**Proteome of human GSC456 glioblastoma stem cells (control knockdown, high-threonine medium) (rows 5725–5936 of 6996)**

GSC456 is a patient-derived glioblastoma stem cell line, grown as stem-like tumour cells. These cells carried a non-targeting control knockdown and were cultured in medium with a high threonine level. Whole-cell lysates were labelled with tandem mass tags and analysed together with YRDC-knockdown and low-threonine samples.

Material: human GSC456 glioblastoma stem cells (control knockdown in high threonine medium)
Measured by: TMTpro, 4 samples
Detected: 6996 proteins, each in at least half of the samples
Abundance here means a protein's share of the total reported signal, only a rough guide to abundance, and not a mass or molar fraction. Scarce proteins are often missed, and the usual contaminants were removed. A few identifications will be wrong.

ZDHHC20, Palmitoyltransferase ZDHHC20 [Q5W0Z9] [15 ppm]
CREB5, Cyclic AMP-responsive element-binding protein 5 [H0YFV2] [15 ppm]
PCSK1N, ProSAAS [Q9UHG2] [15 ppm]
IMPA2, Inositol monophosphatase 2 [O14732] [15 ppm]
HMGN4, High mobility group nucleosome-binding domain-containing protein 4 [O00479] [15 ppm]
EEPD1, Endonuclease/exonuclease/phosphatase family domain-containing protein 1 [Q7L9B9] [15 ppm]
SOX13, Transcription factor SOX-13 [Q9UN79] [15 ppm]
PET117, Protein PET117 homolog, mitochondrial [Q6UWS5] [15 ppm]
CBX2, Chromobox protein homolog 2 [Q14781] [15 ppm]
SUPT20H, Transcription factor SPT20 homolog [F6S7C4] [15 ppm]
TMEM97, Sigma intracellular receptor 2 [Q5BJF2] [15 ppm]
URM1, Ubiquitin-related modifier 1 [Q9BTM9] [15 ppm]
POLR3G, DNA-directed RNA polymerase III subunit RPC7 [O15318] [15 ppm]
RPS6KC1, Ribosomal protein S6 kinase delta-1 [F6RJM5] [15 ppm]
SLC37A4, Glucose-6-phosphate exchanger SLC37A4 [U3KQS2] [15 ppm]
MT-ND1, NADH-ubiquinone oxidoreductase chain 1 [P03886] [15 ppm]
C1orf21, Uncharacterized protein C1orf21 [Q9H246] [15 ppm]
OXNAD1, Oxidoreductase NAD-binding domain-containing protein 1 [Q96HP4] [15 ppm]
CELSR1, Cadherin EGF LAG seven-pass G-type receptor 1 [Q9NYQ6] [15 ppm]
NCALD, Neurocalcin-delta [P61601] [15 ppm]
TRIM11, E3 ubiquitin-protein ligase TRIM11 [Q96F44] [15 ppm]
AJUBA, LIM domain-containing protein ajuba [Q96IF1] [15 ppm]
WWP1, NEDD4-like E3 ubiquitin-protein ligase WWP1 [Q9H0M0] [15 ppm]
ARL15, ADP-ribosylation factor-like protein 15 [Q9NXU5] [15 ppm]
PIKFYVE, 1-phosphatidylinositol 3-phosphate 5-kinase [Q9Y2I7] [15 ppm]
ERICH1, Glutamate-rich protein 1 [E5RHA3] [15 ppm]
HELZ, Probable helicase with zinc finger domain [P42694] [15 ppm]
SDC2, Syndecan [E7ESK6] [15 ppm]
DICER1, Endoribonuclease Dicer [Q9UPY3] [15 ppm]
RNF34, E3 ubiquitin-protein ligase RNF34 [Q969K3] [15 ppm]
FAM208B, Protein FAM208B [A0A2R8YH03] [15 ppm]
IRS2, Insulin receptor substrate 2 [Q9Y4H2] [15 ppm]
ZCCHC17, Zinc finger CCHC domain-containing protein 17 [Q9NP64] [15 ppm]
GTF3A, Transcription factor IIIA [Q92664] [15 ppm]
FER, Tyrosine-protein kinase Fer [P16591] [15 ppm]
NOL6, Nucleolar protein 6 [Q9H6R4] [15 ppm]
NAA30, N-alpha-acetyltransferase 30 [Q147X3] [15 ppm]
ICMT, Protein-S-isoprenylcysteine O-methyltransferase [O60725] [15 ppm]
TAF9, Transcription initiation factor TFIID subunit 9 [Q16594] [15 ppm]
DERPC, Decreased expression in renal and prostate cancer protein [P0CG12] [15 ppm]
INPP1, Inositol polyphosphate 1-phosphatase [P49441] [14 ppm]
PDZD11, PDZ domain-containing protein 11 [Q5EBL8] [14 ppm]
PGK2, Phosphoglycerate kinase 2 [P07205] [14 ppm]
ARL6IP6, ADP-ribosylation factor-like protein 6-interacting protein 6 [Q8N6S5] [14 ppm]
RPL26L1, Ribosomal protein uL24-like [Q9UNX3] [14 ppm]
MED13, Mediator of RNA polymerase II transcription subunit 13 [Q9UHV7] [14 ppm]
SLC30A5, Proton-coupled zinc antiporter SLC30A5 [Q8TAD4] [14 ppm]
GMEB2, Glucocorticoid modulatory element-binding protein 2 [Q9UKD1] [14 ppm]
NCOA7, Nuclear receptor coactivator 7 [Q8NI08] [14 ppm]
GUF1, Translation factor GUF1, mitochondrial [Q8N442] [14 ppm]
MEX3D, RNA-binding protein MEX3D [Q86XN8] [14 ppm]
ZNF592, Zinc finger protein 592 [Q92610] [14 ppm]
TARBP1, tRNA (guanosine(18)-2'-O)-methyltransferase TARBP1 [Q13395] [14 ppm]
SUFU, Suppressor of fused homolog [Q9UMX1] [14 ppm]
TDG, G/T mismatch-specific thymine DNA glycosylase [B4E127] [14 ppm]
SPARCL1, SPARC-like protein 1 [Q14515] [14 ppm]
MT-ATP8, ATP synthase F(0) complex subunit 8 [P03928] [14 ppm]
RRAS, Ras-related protein R-Ras [P10301] [14 ppm]
PEX12, Peroxisome assembly protein 12 [O00623] [14 ppm]
C1GALT1, Glycoprotein-N-acetylgalactosamine 3-beta-galactosyltransferase 1 [Q9NS00] [14 ppm]
AMMECR1, Nuclear protein AMMECR1 [Q9Y4X0] [14 ppm]
EPG5, Ectopic P granules protein 5 homolog [Q9HCE0] [14 ppm]
PANX1, Pannexin-1 [Q96RD7] [14 ppm]
AKT3, RAC-gamma serine/threonine-protein kinase [Q9Y243] [14 ppm]
SNX24, Sorting nexin-24 [Q9Y343] [14 ppm]
MFHAS1, Malignant fibrous histiocytoma-amplified sequence 1 [Q9Y4C4] [14 ppm]
MELK, Maternal embryonic leucine zipper kinase [Q14680] [14 ppm]
PARP16, Protein mono-ADP-ribosyltransferase PARP16 [Q8N5Y8] [14 ppm]
TRAPPC1, Trafficking protein particle complex subunit 1 [Q9Y5R8] [14 ppm]
ABCC5, ATP-binding cassette sub-family C member 5 [O15440] [14 ppm]
ANKRD11, Ankyrin repeat domain-containing protein 11 [Q6UB99] [14 ppm]
SERPINE2, Glia-derived nexin [C9JN98] [14 ppm]
GID4, Glucose-induced degradation protein 4 homolog [Q8IVV7] [14 ppm]
KIAA0586, Protein TALPID3 [A0A087WYM5] [14 ppm]
CWC25, Pre-mRNA-splicing factor CWC25 homolog [Q9NXE8] [14 ppm]
CDC26, Anaphase-promoting complex subunit CDC26 [Q8NHZ8] [14 ppm]
TIPIN, TIMELESS-interacting protein [H3BU04] [14 ppm]
IGSF8, Immunoglobulin superfamily member 8 [Q969P0] [14 ppm]
LGALS9, Galectin-9 [O00182] [14 ppm]
MEF2D, Myocyte-specific enhancer factor 2D [Q14814] [14 ppm]
MTG1, Mitochondrial GTPase 1 [U3KQ69] [14 ppm]
ALG3, Dol-P-Man:Man(5)GlcNAc(2)-PP-Dol alpha-1,3-mannosyltransferase [H7C0X4] [14 ppm]
SAYSD1, SAYSvFN domain-containing protein 1 [Q9NPB0] [14 ppm]
DNAJC16, DnaJ (Hsp40) homolog, subfamily C, member 16, isoform CRA_a [Q5TDG9] [14 ppm]
CADM1, Cell adhesion molecule 1 [Q9BY67] [14 ppm]
EDEM3, ER degradation-enhancing alpha-mannosidase-like protein 3 [Q9BZQ6] [14 ppm]
MAK16, Protein MAK16 homolog [Q9BXY0] [14 ppm]
OSCP1, Protein OSCP1 [Q8WVF1] [14 ppm]
PAG1, Phosphoprotein associated with glycosphingolipid-enriched microdomains 1 [Q9NWQ8] [14 ppm]
CHURC1, Protein Churchill [Q8WUH1] [14 ppm]
TTN, Titin [Q8WZ42] [14 ppm]
DUSP12, Dual specificity protein phosphatase 12 [Q9UNI6] [14 ppm]
ZNF280C, Zinc finger protein 280C [Q8ND82] [14 ppm]
SMC5, Structural maintenance of chromosomes protein 5 [Q8IY18] [14 ppm]
CIR1, Corepressor interacting with RBPJ 1 [Q86X95] [14 ppm]
SYTL4, Synaptotagmin-like protein 4 [Q96C24] [14 ppm]
C3orf33, Protein C3orf33 [Q6P1S2] [14 ppm]
GAN, Gigaxonin [Q9H2C0] [14 ppm]
TCAIM, T-cell activation inhibitor, mitochondrial [Q8N3R3] [14 ppm]
MED18, Mediator of RNA polymerase II transcription subunit 18 [Q9BUE0] [14 ppm]
MEF2A, Myocyte-specific enhancer factor 2A [Q02078] [14 ppm]
FAM3A, Protein FAM3A [P98173] [14 ppm]
FEZ2, Fasciculation and elongation protein zeta-2 [F8W6C0] [14 ppm]
TMUB1, Transmembrane and ubiquitin-like domain-containing protein 1 [Q9BVT8] [14 ppm]
THAP11, THAP domain-containing protein 11 [Q96EK4] [14 ppm]
UBE2J1, Ubiquitin-conjugating enzyme E2 J1 [Q9Y385] [14 ppm]
DUSP6, Dual specificity protein phosphatase 6 [Q16828] [14 ppm]
NADK, NAD kinase [O95544] [14 ppm]
FAM86B1, Putative protein N-methyltransferase FAM86B1 [Q8N7N1] [14 ppm]
ABCD4, ATP-binding cassette sub-family D member 4 [H0YJ78] [14 ppm]
SIMC1, SUMO-interacting motif-containing protein 1 [Q8NDZ2] [14 ppm]
RPP14, Ribonuclease P protein subunit p14 [O95059] [14 ppm]
NFKBIE, NF-kappa-B inhibitor epsilon [O00221] [14 ppm]
NID1, Nidogen-1 [P14543] [14 ppm]
PTPMT1, Phosphatidylglycerophosphatase and protein-tyrosine phosphatase 1 [Q8WUK0] [14 ppm]
ERVK3-1, Endogenous retrovirus group K3 member 1 [B3KNS4] [14 ppm]
MAST2, Microtubule-associated serine/threonine-protein kinase 2 [Q6P0Q8] [14 ppm]
UBE2R2, Ubiquitin-conjugating enzyme E2 R2 [Q712K3] [14 ppm]
MARCHF6, E3 ubiquitin-protein ligase MARCHF6 [O60337] [14 ppm]
LPCAT3, Lysophospholipid acyltransferase 5 [Q6P1A2] [14 ppm]
TRIM21, E3 ubiquitin-protein ligase TRIM21 [P19474] [14 ppm]
CDR2, Cerebellar degeneration-related protein 2 [H3BU23] [14 ppm]
KIAA0100, KIAA0100 protein [Q08E86] [14 ppm]
REEP6, Receptor expression-enhancing protein 6 [Q96HR9] [14 ppm]
COL4A1, Collagen alpha-1(IV) chain [P02462] [14 ppm]
ANKH, Mineralization regulator ANKH [Q9HCJ1] [14 ppm]
GBA2, Non-lysosomal glucosylceramidase [Q9HCG7] [14 ppm]
GGNBP2, Gametogenetin-binding protein 2 [Q9H3C7] [14 ppm]
CPTP, Ceramide-1-phosphate transfer protein [Q5TA50] [14 ppm]
NEK7, Serine/threonine-protein kinase Nek7 [Q8TDX7] [14 ppm]
PCTP, Phosphatidylcholine transfer protein, isoform CRA_b [I3L2M9] [14 ppm]
BMP7, Bone morphogenetic protein 7 [P18075] [13 ppm]
ALS2, Alsin [Q96Q42] [13 ppm]
DNAH8, Dynein heavy chain 8, axonemal [H0Y7V4] [13 ppm]
TTC33, Tetratricopeptide repeat protein 33 [Q6PID6] [13 ppm]
FAU, Ubiquitin-like FUBI-ribosomal protein eS30 fusion protein [P62861] [13 ppm]
TGFB2, Transforming growth factor beta-2 proprotein [P61812] [13 ppm]
PPP3CC, Serine/threonine-protein phosphatase 2B catalytic subunit gamma isoform [P48454] [13 ppm]
POLI, DNA polymerase iota [J3KSW2] [13 ppm]
RANBP17, Ran-binding protein 17 [Q9H2T7] [13 ppm]
OGDHL, 2-oxoglutarate dehydrogenase-like, mitochondrial [Q9ULD0] [13 ppm]
ZHX3, Zinc fingers and homeoboxes protein 3 [Q9H4I2] [13 ppm]
KCTD14, BTB/POZ domain-containing protein KCTD14 [Q9BQ13] [13 ppm]
NRBF2, Nuclear receptor-binding factor 2 [Q96F24] [13 ppm]
ATG14, Beclin 1-associated autophagy-related key regulator [Q6ZNE5] [13 ppm]
B4GALNT1, Beta-1,4 N-acetylgalactosaminyltransferase 1 [Q00973] [13 ppm]
SLC35B1, Solute carrier family 35 member B1 [D6RE58] [13 ppm]
GTF2H1, General transcription factor IIH subunit 1 [P32780] [13 ppm]
CYB5R4, Cytochrome b5 reductase 4 [Q7L1T6] [13 ppm]
LTBP3, Latent-transforming growth factor beta-binding protein 3 [Q9NS15] [13 ppm]
ATP1B2, Sodium/potassium-transporting ATPase subunit beta-2 [P14415] [13 ppm]
ZC4H2, Zinc finger C4H2 domain-containing protein [Q9NQZ6] [13 ppm]
H1-0, Histone H1.0 [P07305] [13 ppm]
DHX35, Probable ATP-dependent RNA helicase DHX35 [Q5THR1] [13 ppm]
JUNB, Transcription factor JunB [P17275] [13 ppm]
PROSER2, Proline and serine-rich protein 2 [Q86WR7] [13 ppm]
IGSF3, Immunoglobulin superfamily member 3 [O75054] [13 ppm]
NOP53, Ribosome biogenesis protein NOP53 [Q9NZM5] [13 ppm]
OAS2, 2'-5'-oligoadenylate synthase 2 [P29728] [13 ppm]
EBPL, Emopamil-binding protein-like [Q9BY08] [13 ppm]
PTBP3, Polypyrimidine tract-binding protein 3 [O95758] [13 ppm]
GPM6B, cDNA FLJ54144, highly similar to Neuronal membrane glycoprotein M6-b [B7Z613] [13 ppm]
PARP12, Protein mono-ADP-ribosyltransferase PARP12 [Q9H0J9] [13 ppm]
ARB2A, Cotranscriptional regulator ARB2A [Q8WUF8] [13 ppm]
SRBD1, S1 RNA-binding domain-containing protein 1 [Q8N5C6] [13 ppm]
SLC17A5, Sialin [Q9NRA2] [13 ppm]
IFT22, Intraflagellar transport protein 22 homolog [Q9H7X7] [13 ppm]
SLC7A11, Cystine/glutamate transporter [Q9UPY5] [13 ppm]
TAF12, Transcription initiation factor TFIID subunit 12 [Q16514] [13 ppm]
TMEM259, Membralin [Q4ZIN3] [13 ppm]
MED4, Mediator of RNA polymerase II transcription subunit 4 [Q9NPJ6] [13 ppm]
LRRC7, Leucine-rich repeat-containing protein 7 [Q96NW7] [13 ppm]
NUFIP1, FMR1-interacting protein NUFIP1 [Q9UHK0] [13 ppm]
INO80C, INO80 complex subunit C [Q6PI98] [13 ppm]
POLR3K, DNA-directed RNA polymerase III subunit RPC10 [Q9Y2Y1] [13 ppm]
TAX1BP3, Tax1-binding protein 3 [O14907] [13 ppm]
ZSCAN18, Zinc finger and SCAN domain-containing protein 18 [Q8TBC5] [13 ppm]
GTSE1, G2 and S phase-expressed protein 1 [Q9NYZ3] [13 ppm]
DTNBP1, Dysbindin [A6NFV8] [13 ppm]
TMEM38B, Trimeric intracellular cation channel type B [Q9NVV0] [13 ppm]
RAB11FIP5, Rab11 family-interacting protein 5 [A0A1B0GTL5] [13 ppm]
PIGU, GPI-anchor transamidase component PIGU [Q9H490] [13 ppm]
AP3M2, AP-3 complex subunit mu-2 [P53677] [13 ppm]
LRRC8A, Volume-regulated anion channel subunit LRRC8A [Q8IWT6] [13 ppm]
KNTC1, Kinetochore-associated protein 1 [P50748] [13 ppm]
CNNM4, Metal transporter CNNM4 [Q6P4Q7] [13 ppm]
PNMA8A, Paraneoplastic antigen-like protein 8A [Q86V59] [13 ppm]
DHRS13, Dehydrogenase/reductase SDR family member 13 [Q6UX07] [13 ppm]
SERPINB8, Serpin B8 [P50452] [13 ppm]
MYLK, Myosin light chain kinase, smooth muscle [Q15746] [13 ppm]
HECW2, E3 ubiquitin-protein ligase HECW2 [Q9P2P5] [13 ppm]
GDE1, Glycerophosphodiester phosphodiesterase 1 [H3BRL5] [13 ppm]
TMEM135, Transmembrane protein 135 [Q86UB9] [13 ppm]
PATZ1, POZ-, AT hook-, and zinc finger-containing protein 1 [Q9HBE1] [13 ppm]
TARS3, Threonine--tRNA ligase 2, cytoplasmic [A2RTX5] [13 ppm]
UBE2D1, Ubiquitin-conjugating enzyme E2 D1 [P51668] [13 ppm]
GARS, Glycine--tRNA ligase [H7C443] [13 ppm]
ISCA1, Iron-sulfur cluster assembly 1 homolog, mitochondrial [Q9BUE6] [13 ppm]
MIS12, Protein MIS12 homolog [Q9H081] [13 ppm]
L1RE1, LINE-1 retrotransposable element ORF1 protein [Q9UN81] [13 ppm]
MPP2, MAGUK p55 subfamily member 2 [A0A0D9SFF8] [13 ppm]
TRAM2, Translocating chain-associated membrane protein 2 [Q15035] [13 ppm]
RAVER2, Ribonucleoprotein PTB-binding 2 [Q9HCJ3] [13 ppm]
UTP4, U3 small nucleolar RNA-associated protein 4 homolog [Q969X6] [13 ppm]
KLHL11, Kelch-like protein 11 [Q9NVR0] [13 ppm]
TENM3, Teneurin-3 [Q9P273] [13 ppm]
UTP18, U3 small nucleolar RNA-associated protein 18 homolog [Q9Y5J1] [13 ppm]
TEAD1, Transcriptional enhancer factor TEF-1 [P28347] [13 ppm]
MTFR1L, Mitochondrial fission regulator 1-like [Q9H019] [12 ppm]
RDH10, Retinol dehydrogenase 10 [Q8IZV5] [12 ppm]
TNFAIP3, Tumor necrosis factor alpha-induced protein 3 [P21580] [12 ppm]
S100A1, Protein S100 [Q5T7Y6] [12 ppm]